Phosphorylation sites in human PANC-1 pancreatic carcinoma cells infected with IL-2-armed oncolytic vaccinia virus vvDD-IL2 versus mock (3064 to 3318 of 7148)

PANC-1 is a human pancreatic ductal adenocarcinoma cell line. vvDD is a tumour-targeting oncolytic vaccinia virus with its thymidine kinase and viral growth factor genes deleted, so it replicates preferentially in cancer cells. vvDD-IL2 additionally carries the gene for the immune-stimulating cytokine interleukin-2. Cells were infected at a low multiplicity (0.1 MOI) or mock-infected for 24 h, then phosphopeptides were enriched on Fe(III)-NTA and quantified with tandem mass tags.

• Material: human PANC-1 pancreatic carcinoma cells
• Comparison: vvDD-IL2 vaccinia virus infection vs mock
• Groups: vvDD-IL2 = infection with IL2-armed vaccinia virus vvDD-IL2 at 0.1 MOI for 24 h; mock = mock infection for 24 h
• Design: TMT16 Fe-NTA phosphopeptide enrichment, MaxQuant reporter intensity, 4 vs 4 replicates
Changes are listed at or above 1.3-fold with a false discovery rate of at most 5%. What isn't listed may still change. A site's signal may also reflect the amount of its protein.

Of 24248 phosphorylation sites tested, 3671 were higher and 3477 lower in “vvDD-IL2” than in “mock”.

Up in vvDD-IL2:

| Gene name | Residue | Protein id | Description | Matched species | Factor |
| --- | --- | --- | --- | --- | --- |
| AAK1 | S637 | Q2M2I8 | AP2-associated protein kinase 1 | Homo sapiens | 1.8x |
| MAP1B | T341 | P46821 | Microtubule-associated protein 1B | Homo sapiens | 1.8x |
| KRT19 | S10 | P08727 | Keratin, type I cytoskeletal 19 | Homo sapiens | 1.8x |
| ZC3H7A | S316 | Q8IWR0 | Zinc finger CCCH domain-containing protein 7A | Homo sapiens | 1.8x |
| STRN3 | S168 | Q13033 | Striatin-3 | Homo sapiens | 1.8x |
| CAPRIN1 | S3 | Q14444 | Caprin-1 | Homo sapiens | 1.8x |
| RBMX | S219 | P38159 | RNA-binding motif protein, X chromosome | Homo sapiens | 1.8x |
| CASP8AP2 | S1380 | Q9UKL3 | CASP8-associated protein 2 | Homo sapiens | 1.8x |
| USP10 | S563 | Q14694 | Ubiquitin carboxyl-terminal hydrolase 10 | Homo sapiens | 1.8x |
| TOM1 | S462 | O60784 | Target of Myb1 membrane trafficking protein | Homo sapiens | 1.8x |
| SAFB | S594 | Q15424 | Scaffold attachment factor B1 | Homo sapiens | 1.8x |
| MDC1 | S1337 | Q14676 | Mediator of DNA damage checkpoint protein 1 | Homo sapiens | 1.8x |
| AHNAK | S4933 | Q09666 | Neuroblast differentiation-associated protein AHNAK | Homo sapiens | 1.8x |
| EXOSC10 | S785 | Q01780 | Exosome complex component 10 | Homo sapiens | 1.8x |
| SFSWAP | T842 and/or S844 and/or S846 | Q12872 | Splicing factor, suppressor of white-apricot homolog | Homo sapiens | 1.8x |
| SOAT1 | S33 | P35610 | Sterol O-acyltransferase 1 | Homo sapiens | 1.8x |
| DKC1 | T496 | O60832 | H/ACA ribonucleoprotein complex subunit DKC1 | Homo sapiens | 1.8x |
| VMP1 | T25 | Q96GC9 | Vacuole membrane protein 1 | Homo sapiens | 1.8x |
| FHOD3 | T636 | Q2V2M9 | FH1/FH2 domain-containing protein 3 | Homo sapiens | 1.8x |
| METAP2 | S49 | P50579 | Methionine aminopeptidase 2 | Homo sapiens | 1.8x |
| TAF15 | S180 | Q92804 | TATA-binding protein-associated factor 2N | Homo sapiens | 1.8x |
| RPS6 | S246 | P62753 | Small ribosomal subunit protein eS6 | Homo sapiens | 1.8x |
| RFXAP | S132 | O00287 | Regulatory factor X-associated protein | Homo sapiens | 1.8x |
| TRA2B | S280 | P62995 | Transformer-2 protein homolog beta | Homo sapiens | 1.8x |
| LARP4 | S673 | Q71RC2 | La-related protein 4 | Homo sapiens | 1.8x |
| PPP1R9A | S371 | Q9ULJ8 | Neurabin-1 | Homo sapiens | 1.8x |
| ANKRD11 | S944 | Q6UB99 | Ankyrin repeat domain-containing protein 11 | Homo sapiens | 1.8x |
| DYNC1I2 | S104 | Q13409 | Cytoplasmic dynein 1 intermediate chain 2 | Homo sapiens | 1.8x |
| GPRC5A | Y347 | Q8NFJ5 | Retinoic acid-induced protein 3 | Homo sapiens | 1.8x |
| RBM14 | S562 | Q96PK6 | RNA-binding protein 14 | Homo sapiens | 1.8x |
| TOMM22 | S15 | Q9NS69 | Mitochondrial import receptor subunit TOM22 homolog | Homo sapiens | 1.8x |
| TP53BP1 | S993 | Q12888 | TP53-binding protein 1 | Homo sapiens | 1.8x |
| BICD2 | S318 | Q8TD16 | Protein bicaudal D homolog 2 | Homo sapiens | 1.8x |
| AFF4 | S514 | Q9UHB7 | AF4/FMR2 family member 4 | Homo sapiens | 1.8x |
| CDC42EP4 | S140 | Q9H3Q1 | Cdc42 effector protein 4 | Homo sapiens | 1.8x |
| CD2AP | S233 | Q9Y5K6 | CD2-associated protein | Homo sapiens | 1.8x |
| ACOX2 | Y669 | Q99424 | Acyl-coenzyme A oxidase | Homo sapiens | 1.8x |
| NES | S680 | P48681 | Nestin | Homo sapiens | 1.8x |
| ZC3H14 | S135 | Q6PJT7 | Zinc finger CCCH domain-containing protein 14 | Homo sapiens | 1.8x |
| MAP1B | T1963 | P46821 | Microtubule-associated protein 1B | Homo sapiens | 1.8x |
| MATR3 | S615 | P43243 | Matrin-3 | Homo sapiens | 1.8x |
| SART1 | S111 | O43290 | U4/U6.U5 tri-snRNP-associated protein 1 | Homo sapiens | 1.8x |
| VAPB | S146 | O95292 | Vesicle-associated membrane protein-associated protein B/C | Homo sapiens | 1.8x |
| LMNA | S398 | P02545 | Prelamin-A/C | Homo sapiens | 1.8x |
| PARP1 | T109 | P09874 | Poly [ADP-ribose] polymerase 1 | Homo sapiens | 1.8x |
| CLSPN | S720 | Q9HAW4 | Claspin | Homo sapiens | 1.8x |
| NUP153 | S516 | P49790 | Nuclear pore complex protein Nup153 | Homo sapiens | 1.8x |
| LIMA1 | T68 | Q9UHB6 | LIM domain and actin-binding protein 1 | Homo sapiens | 1.8x |
| ERBB2 | S1174 | P04626 | Receptor tyrosine-protein kinase erbB-2 | Homo sapiens | 1.8x |
| NKTR | S1045 | P30414 | NK-tumor recognition protein | Homo sapiens | 1.8x |
| ADAM10 | S740 | O14672 | Disintegrin and metalloproteinase domain-containing protein 10 | Homo sapiens | 1.8x |
| EIF4B | T429 | P23588 | Eukaryotic translation initiation factor 4B | Homo sapiens | 1.8x |
| DOCK7 | T909 | Q96N67 | Dedicator of cytokinesis protein 7 | Homo sapiens | 1.8x |
| FUBP1 | S52 | Q96AE4 | Far upstream element-binding protein 1 | Homo sapiens | 1.8x |
| PABPC1 | T635 | P11940 | Polyadenylate-binding protein 1 | Homo sapiens | 1.8x |
| BORCS6 | S181 | Q96GS4 | BLOC-1-related complex subunit 6 | Homo sapiens | 1.8x |
| TP53BP2 | S206 | Q13625 | Apoptosis-stimulating of p53 protein 2 | Homo sapiens | 1.8x |
| EPB41 | S84 | P11171 | Protein 4.1 | Homo sapiens | 1.8x |
| HMGN1 | S8 | P05114 | Non-histone chromosomal protein HMG-14 | Homo sapiens | 1.8x |
| SIPA1L1 | S1116 | O43166 | Signal-induced proliferation-associated 1-like protein 1 | Homo sapiens | 1.8x |
| HOXC10 | S206 | Q9NYD6 | Homeobox protein Hox-C10 | Homo sapiens | 1.8x |
| EPHA2 | Y588 | P29317 | Ephrin type-A receptor 2 | Homo sapiens | 1.8x |
| MPZL1 | T223 | O95297 | Myelin protein zero-like protein 1 | Homo sapiens | 1.8x |
| PAK2 | S58 | Q13177 | Serine/threonine-protein kinase PAK 2 | Homo sapiens | 1.8x |
| ZC3H13 | S1010 | Q5T200 | Zinc finger CCCH domain-containing protein 13 | Homo sapiens | 1.8x |
| MAGED2 | S265 | Q9UNF1 | Melanoma-associated antigen D2 | Homo sapiens | 1.8x |
| CABIN1 | S1841 | Q9Y6J0 | Calcineurin-binding protein cabin-1 | Homo sapiens | 1.8x |
| AHNAK2 | S1583 | Q8IVF2 | Protein AHNAK2 | Homo sapiens | 1.8x |
| AHNAK | T3716 | Q09666 | Neuroblast differentiation-associated protein AHNAK | Homo sapiens | 1.8x |
| SLF2 | S340 | Q8IX21 | SMC5-SMC6 complex localization factor protein 2 | Homo sapiens | 1.8x |
| OPG154 | T17 | P11258 | Protein OPG154 | Vaccinia virus | 1.8x |
| SNX9 | S183 | Q9Y5X1 | Sorting nexin-9 | Homo sapiens | 1.8x |
| RBM14 | S623 | Q96PK6 | RNA-binding protein 14 | Homo sapiens | 1.8x |
| CPT1A | S771 | P50416 | Carnitine O-palmitoyltransferase 1, liver isoform | Homo sapiens | 1.8x |
| TFE3 | S553 | P19532 | Transcription factor E3 | Homo sapiens | 1.8x |
| EDC4 | S585 | Q6P2E9 | Enhancer of mRNA-decapping protein 4 | Homo sapiens | 1.8x |
| CHD1 | S1539 | O14646 | Chromodomain-helicase-DNA-binding protein 1 | Homo sapiens | 1.8x |
| WASHC2A | S544 | Q641Q2 | WASH complex subunit 2A | Homo sapiens | 1.8x |
| OPG118 | S636 | P04308 | Early transcription factor 70 kDa subunit | Vaccinia virus | 1.8x |
| SMARCC2 | S367 | Q8TAQ2 | SWI/SNF complex subunit SMARCC2 | Homo sapiens | 1.8x |
| ATXN2L | S286 | Q8WWM7 | Ataxin-2-like protein | Homo sapiens | 1.8x |
| NUP153 | S990 | P49790 | Nuclear pore complex protein Nup153 | Homo sapiens | 1.8x |
| COPS3 | S410 | Q9UNS2 | COP9 signalosome complex subunit 3 | Homo sapiens | 1.8x |
| RBM7 | S136 | Q9Y580 | RNA-binding protein 7 | Homo sapiens | 1.8x |
| TRIM3 | S455 | O75382 | Tripartite motif-containing protein 3 | Homo sapiens | 1.8x |
| VCP | S7 | P55072 | Transitional endoplasmic reticulum ATPase | Homo sapiens | 1.8x |
| ATP7B | S218 | P35670 | Copper-transporting ATPase 2 | Homo sapiens | 1.8x |
| ACIN1 | S561 | Q9UKV3 | Apoptotic chromatin condensation inducer in the nucleus | Homo sapiens | 1.8x |
| HMGA1 | T78 | P17096 | High mobility group protein HMG-I/HMG-Y | Homo sapiens | 1.8x |
| CAP1 | S275 | Q01518 | Adenylyl cyclase-associated protein 1 | Homo sapiens | 1.8x |
| FAM120A | S487 | Q9NZB2 | Constitutive coactivator of PPAR-gamma-like protein 1 | Homo sapiens | 1.8x |
| MSL3 | T392 | Q8N5Y2 | MSL complex subunit 3 | Homo sapiens | 1.8x |
| SENP1 | S130 | Q9P0U3 | Sentrin-specific protease 1 | Homo sapiens | 1.8x |
| MARCKS | S170 | P29966 | Myristoylated alanine-rich C-kinase substrate | Homo sapiens | 1.8x |
| NES | S358 | P48681 | Nestin | Homo sapiens | 1.8x |
| NFIL3 | S353 | Q16649 | Nuclear factor interleukin-3-regulated protein | Homo sapiens | 1.8x |
| RPS6 | S244 | P62753 | Small ribosomal subunit protein eS6 | Homo sapiens | 1.8x |
| MAP1B | S1462 | P46821 | Microtubule-associated protein 1B | Homo sapiens | 1.8x |
| RPL4 | S365 | P36578 | Large ribosomal subunit protein uL4 | Homo sapiens | 1.8x |
| NUP214 | S1356 | P35658 | Nuclear pore complex protein Nup214 | Homo sapiens | 1.8x |
| EMD | S110 | P50402 | Emerin | Homo sapiens | 1.8x |
| C1orf226 | S207 | A1L170 | Uncharacterized protein C1orf226 | Homo sapiens | 1.8x |
| MAP1B | S1899 | P46821 | Microtubule-associated protein 1B | Homo sapiens | 1.8x |
| SEPTIN9 | S80 | Q9UHD8 | Septin-9 | Homo sapiens | 1.8x |
| PLEC | S4406 | Q15149 | Plectin | Homo sapiens | 1.8x |
| PNN | S690 | Q9H307 | Pinin | Homo sapiens | 1.8x |
| MARCKSL1 | S120 | P49006 | MARCKS-related protein | Homo sapiens | 1.8x |
| FXR1 | T396 | P51114 | RNA-binding protein FXR1 | Homo sapiens | 1.7x |
| SEPTIN7 | T426 | Q16181 | Septin-7 | Homo sapiens | 1.7x |
| GORASP2 | S449 | Q9H8Y8 | Golgi reassembly-stacking protein 2 | Homo sapiens | 1.7x |
| PDS5B | S1177 | Q9NTI5 | Sister chromatid cohesion protein PDS5 homolog B | Homo sapiens | 1.7x |
| ILF2 | S385 | Q12905 | Interleukin enhancer-binding factor 2 | Homo sapiens | 1.7x |
| EML4 | S151 | Q9HC35 | Echinoderm microtubule-associated protein-like 4 | Homo sapiens | 1.7x |
| PDIA6 | S143 | Q15084 | Protein disulfide-isomerase A6 | Homo sapiens | 1.7x |
| PHIP | S1315 | Q8WWQ0 | PH-interacting protein | Homo sapiens | 1.7x |
| KRT19 | S54 | P08727 | Keratin, type I cytoskeletal 19 | Homo sapiens | 1.7x |
| SON | S1909 | P18583 | Protein SON | Homo sapiens | 1.7x |
| SCAF11 | S569 | Q99590 | Protein SCAF11 | Homo sapiens | 1.7x |
| PAICS | T3 | P22234 | Bifunctional phosphoribosylaminoimidazole carboxylase/phosphoribosylaminoimidazole succinocarboxamide synthetase | Homo sapiens | 1.7x |
| CBL | S17 | P22681 | E3 ubiquitin-protein ligase CBL | Homo sapiens | 1.7x |
| HNRNPA3 | S366 | P51991 | Heterogeneous nuclear ribonucleoprotein A3 | Homo sapiens | 1.7x |
| POLR1G | S309 | O15446 | DNA-directed RNA polymerase I subunit RPA34 | Homo sapiens | 1.7x |
| HNRNPA1 | S364 | P09651 | Heterogeneous nuclear ribonucleoprotein A1 | Homo sapiens | 1.7x |
| CDV3 | S106 | Q9UKY7 | Protein CDV3 homolog | Homo sapiens | 1.7x |
| ERCC5 | S382 | P28715 | DNA excision repair protein ERCC-5 | Homo sapiens | 1.7x |
| CDC42BPA | S1613 | Q5VT25 | Serine/threonine-protein kinase MRCK alpha | Homo sapiens | 1.7x |
| DAXX | S654 | Q9UER7 | Death domain-associated protein 6 | Homo sapiens | 1.7x |

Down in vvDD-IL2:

| Gene | Site | Accession | Name | Factor |
| --- | --- | --- | --- | --- |
| DEK | S288 | P35659 | Protein DEK | 1.6x |
| OSBP | S198 | P22059 | Oxysterol-binding protein 1 | 1.6x |
| DGCR8 | S109 | Q8WYQ5 | Microprocessor complex subunit DGCR8 | 1.6x |
| MACF1 | S594 | A0A0A6YYJ5 | Uncharacterized protein KIAA0754 | 1.6x |
| ZNF318 | S2050 | Q5VUA4 | Zinc finger protein 318 | 1.6x |
| ZNF609 | S1055 | O15014 | Zinc finger protein 609 | 1.6x |
| SORBS1 | S472 | Q9BX66 | Sorbin and SH3 domain-containing protein 1 | 1.6x |
| MKI67 | T1233 | P46013 | Proliferation marker protein Ki-67 | 1.6x |
| ARID5B | S1032 | Q14865 | AT-rich interactive domain-containing protein 5B | 1.6x |
| USP20 | S394 | Q9Y2K6 | Ubiquitin carboxyl-terminal hydrolase 20 | 1.6x |
| FBRS | T284 | Q9HAH7 | Probable fibrosin-1 | 1.6x |
| CCDC117 | S53 | Q8IWD4 | Coiled-coil domain-containing protein 117 | 1.6x |
| MSH6 | S14 | P52701 | DNA mismatch repair protein Msh6 | 1.6x |
| RB1 | T356 | P06400 | Retinoblastoma-associated protein | 1.6x |
| RSF1 | S397 | Q96T23 | Remodeling and spacing factor 1 | 1.6x |
| MLLT4 | T1239 | J3KN01 | Afadin | 1.6x |
| AKAP13 | S1932 | Q12802 | A-kinase anchor protein 13 | 1.6x |
| DYNC1LI2 | S443 | O43237 | Cytoplasmic dynein 1 light intermediate chain 2 | 1.6x |
| KIF22 | S543 | Q14807 | Kinesin-like protein KIF22 | 1.6x |
| MAPK1IP1L | S15 | Q8NDC0 | MAPK-interacting and spindle-stabilizing protein-like | 1.6x |
| STMN3 | S68 | Q9NZ72 | Stathmin-3 | 1.6x |
| POM121C | S95 | A8CG34 | Nuclear envelope pore membrane protein POM 121C | 1.6x |
| AP3D1 | S685 | O14617 | AP-3 complex subunit delta-1 | 1.6x |
| SLF2 | S359 | Q8IX21 | SMC5-SMC6 complex localization factor protein 2 | 1.6x |
| DPF2 | T176 | Q92785 | Zinc finger protein ubi-d4 | 1.6x |
| FEN1 | S363 | P39748 | Flap endonuclease 1 | 1.6x |
| BCORL1 | T1461 | Q5H9F3 | BCL-6 corepressor-like protein 1 | 1.6x |
| CLIP2 | S54 | Q9UDT6 | CAP-Gly domain-containing linker protein 2 | 1.6x |
| PCYT1A | S329 | P49585 | Choline-phosphate cytidylyltransferase A | 1.6x |
| ATG4D | S467 | Q86TL0 | Cysteine protease ATG4D | 1.6x |
| BUB1 | S459 | O43683 | Mitotic checkpoint serine/threonine-protein kinase BUB1 | 1.6x |
| MTFR1 | S290 | Q15390 | Mitochondrial fission regulator 1 | 1.6x |
| MELK | S356 | Q14680 | Maternal embryonic leucine zipper kinase | 1.6x |
| MAP3K20 | S733 | Q9NYL2 | Mitogen-activated protein kinase kinase kinase 20 | 1.6x |
| SDAD1 | S232 and/or S234 and/or S236 | Q9NVU7 | Protein SDA1 homolog | 1.6x |
| MPP1 | S110 | Q00013 | 55 kDa erythrocyte membrane protein | 1.6x |
| C6orf132 | T671 | Q5T0Z8 | Uncharacterized protein C6orf132 | 1.6x |
| UTP14A | S52 | Q9BVJ6 | U3 small nucleolar RNA-associated protein 14 homolog A | 1.6x |
| ATN1 | S34 | P54259 | Atrophin-1 | 1.6x |
| EPN1 | T494 | Q9Y6I3 | Epsin-1 | 1.6x |
| VTI1B | T103 | Q9UEU0 | Vesicle transport through interaction with t-SNAREs homolog 1B | 1.6x |
| SPAG7 | S114 | O75391 | Sperm-associated antigen 7 | 1.6x |
| PARN | S163 | O95453 | Poly(A)-specific ribonuclease PARN | 1.6x |
| TRIP12 | S127 | Q14669 | E3 ubiquitin-protein ligase TRIP12 | 1.6x |
| BRCA2 | S492 | P51587 | Breast cancer type 2 susceptibility protein | 1.6x |
| BAHCC1 | S1718 | Q9P281 | BAH and coiled-coil domain-containing protein 1 | 1.6x |
| ZBED4 | S624 | O75132 | Zinc finger BED domain-containing protein 4 | 1.6x |
| ZFC3H1 | T309 | O60293 | Zinc finger C3H1 domain-containing protein | 1.6x |
| ARHGEF10 | S1232 | O15013 | Rho guanine nucleotide exchange factor 10 | 1.6x |
| ATF7IP2 | S125 | Q5U623 | Activating transcription factor 7-interacting protein 2 | 1.6x |
| RALBP1 | S645 | Q15311 | RalA-binding protein 1 | 1.6x |
| KAT7 | S178 | O95251 | Histone acetyltransferase KAT7 | 1.6x |
| ITGB3BP | S60 | Q13352 | Centromere protein R | 1.6x |
| PEA15 | S116 | Q15121 | Astrocytic phosphoprotein PEA-15 | 1.6x |
| USP24 | S2047 | Q9UPU5 | Ubiquitin carboxyl-terminal hydrolase 24 | 1.6x |
| MIS18BP1 | S9 | Q6P0N0 | Mis18-binding protein 1 | 1.6x |
| TCF20 | S1367 | Q9UGU0 | Transcription factor 20 | 1.6x |
| ZC2HC1A | T182 | Q96GY0 | Zinc finger C2HC domain-containing protein 1A | 1.6x |
| EEA1 | S52 | Q15075 | Early endosome antigen 1 | 1.6x |
| SGO1 | S507 | Q5FBB7 | Shugoshin 1 | 1.6x |
| BAIAP2L1 | T334 | Q9UHR4 | BAR/IMD domain-containing adapter protein 2-like 1 | 1.6x |
| TUBA1B | T334 | P68363 | Tubulin alpha-1B chain | 1.6x |
| TAF5 | S409 | Q15542 | Transcription initiation factor TFIID subunit 5 | 1.6x |
| STXBP5 | S692 | Q5T5C0 | Syntaxin-binding protein 5 | 1.6x |
| TP53BP2 | S480 | Q13625 | Apoptosis-stimulating of p53 protein 2 | 1.6x |
| METAP2 | S74 | P50579 | Methionine aminopeptidase 2 | 1.6x |
| RBBP6 | S1347 | Q7Z6E9 | E3 ubiquitin-protein ligase RBBP6 | 1.6x |
| WASHC2A | S158 | Q641Q2 | WASH complex subunit 2A | 1.6x |
| PABPC1 | S434 | P11940 | Polyadenylate-binding protein 1 | 1.6x |
| BSDC1 | S392 | Q9NW68 | BSD domain-containing protein 1 | 1.6x |
| ARHGAP29 | S176 and/or S179 | Q52LW3 | Rho GTPase-activating protein 29 | 1.6x |
| PPM1G | S537 | O15355 | Protein phosphatase 1G | 1.6x |
| VCL | T378 | P18206 | Vinculin | 1.6x |
| RAI1 | S1013 | Q7Z5J4 | Retinoic acid-induced protein 1 | 1.6x |
| ARHGEF16 | S191 | Q5VV41 | Rho guanine nucleotide exchange factor 16 | 1.6x |
| RBMX | S215 | P38159 | RNA-binding motif protein, X chromosome | 1.6x |
| INPP5F | T833 | Q9Y2H2 | Phosphatidylinositide phosphatase SAC2 | 1.6x |
| HSP90AA1 | S476 | P07900 | Heat shock protein HSP 90-alpha | 1.6x |
| TICRR | T1105 | Q7Z2Z1 | Treslin | 1.6x |
| SLC33A1 | S22 | O00400 | Acetyl-coenzyme A transporter 1 | 1.6x |
| CPSF7 | S60 | Q8N684 | Cleavage and polyadenylation specificity factor subunit 7 | 1.6x |
| AHDC1 | S633 | Q5TGY3 | Transcription factor Gibbin | 1.6x |
| MAP7D2 | S304 | Q96T17 | MAP7 domain-containing protein 2 | 1.6x |
| LRCH3 | S419 | Q96II8 | DISP complex protein LRCH3 | 1.6x |
| FKBP15 | S356 | Q5T1M5 | FK506-binding protein 15 | 1.6x |
| BCOR | S1405 | Q6W2J9 | BCL-6 corepressor | 1.6x |
| NUFIP2 | T220 | Q7Z417 | FMR1-interacting protein NUFIP2 | 1.6x |
| CAST | S71 | P20810 | Calpastatin | 1.6x |
| TRERF1 | S975 | Q96PN7 | Transcriptional-regulating factor 1 | 1.6x |
| LSR | S530 | Q86X29 | Lipolysis-stimulated lipoprotein receptor | 1.6x |
| CCM2 | S15 | Q9BSQ5 | Cerebral cavernous malformations 2 protein | 1.6x |
| DMXL2 | S1857 | Q8TDJ6 | DmX-like protein 2 | 1.6x |
| C2CD2 | S581 | Q9Y426 | C2 domain-containing protein 2 | 1.6x |
| FNBP1 | S296 | Q96RU3 | Formin-binding protein 1 | 1.6x |
| MGA | S1457 | Q8IWI9 | MAX gene-associated protein | 1.6x |
| ILF3 | T368 | Q12906 | Interleukin enhancer-binding factor 3 | 1.6x |
| LMO7 | S1510 | Q8WWI1 | LIM domain only protein 7 | 1.6x |
| CKAP2 | T597 | Q8WWK9 | Cytoskeleton-associated protein 2 | 1.6x |
| ETV3 | S139 | P41162 | ETS translocation variant 3 | 1.6x |
| PRKCD | S664 | Q05655 | Protein kinase C delta type | 1.6x |
| CAVIN1 | T279 | Q6NZI2 | Caveolae-associated protein 1 | 1.6x |
| MTOR | S2481 | P42345 | Serine/threonine-protein kinase mTOR | 1.6x |
| BCAR3 | S290 | O75815 | Breast cancer anti-estrogen resistance protein 3 | 1.6x |
| RSL1D1 | T401 | O76021 | Ribosomal L1 domain-containing protein 1 | 1.6x |
| WASHC2A | S786 | Q641Q2 | WASH complex subunit 2A | 1.6x |
| LPIN3 | S411 | Q9BQK8 | Phosphatidate phosphatase LPIN3 | 1.6x |
| MAP1B | T1949 | P46821 | Microtubule-associated protein 1B | 1.6x |
| ATAD2 | S61 | Q6PL18 | ATPase family AAA domain-containing protein 2 | 1.6x |
| BAZ2A | S1184 | Q9UIF9 | Bromodomain adjacent to zinc finger domain protein 2A | 1.6x |
| MYH9 | S1243 | P35579 | Myosin-9 | 1.6x |
| ENSA | S109 | O43768 | Alpha-endosulfine | 1.6x |
| CETN2 | S14 | P41208 | Centrin-2 | 1.6x |
| ZNF609 | S433 | O15014 | Zinc finger protein 609 | 1.6x |
| AHNAK2 | S332 | Q8IVF2 | Protein AHNAK2 | 1.6x |
| HPS5 | S563 | Q9UPZ3 | BLOC-2 complex member HPS5 | 1.6x |
| MICALL1 | S273 | Q8N3F8 | MICAL-like protein 1 | 1.6x |
| FNDC3A | T975 | Q9Y2H6 | Fibronectin type-III domain-containing protein 3A | 1.6x |
| CRYBG1 | S489 | Q9Y4K1 | Beta/gamma crystallin domain-containing protein 1 | 1.6x |
| SH3D19 | S65 | Q5HYK7 | SH3 domain-containing protein 19 | 1.6x |
| PTBP1 | S141 | P26599 | Polypyrimidine tract-binding protein 1 | 1.6x |
| SMARCA1 | S119 | P28370 | Probable global transcription activator SNF2L1 | 1.6x |
| MYPN | S131 | Q86TC9 | Myopalladin | 1.6x |
| MIA2 | S1255 | Q96PC5 | Melanoma inhibitory activity protein 2 | 1.6x |
| ASPSCR1 | S275 | Q9BZE9 | Tether containing UBX domain for GLUT4 | 1.6x |
| MAP1B | T1067 | P46821 | Microtubule-associated protein 1B | 1.6x |
| POLR1G | S248 | O15446 | DNA-directed RNA polymerase I subunit RPA34 | 1.6x |
| PSIP1 | T141 | O75475 | PC4 and SFRS1-interacting protein | 1.6x |
| TNRC18 | T1913 and/or S1917 | O15417 | Trinucleotide repeat-containing gene 18 protein | 1.6x |